## A0A7G2ESL0 ((thale cress) hypothetical protein), Arabidopsis thaliana

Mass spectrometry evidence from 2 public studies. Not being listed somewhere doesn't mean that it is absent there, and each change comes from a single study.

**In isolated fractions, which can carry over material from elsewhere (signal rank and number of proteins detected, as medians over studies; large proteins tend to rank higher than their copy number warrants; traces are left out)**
• thylakoid, stroma lamellae	no. 23 of 410 (1 study)
• leaf, chloroplasts	no. 44 of 1400 (1 study)
• thylakoid, grana	no. 32 of 240 (1 study)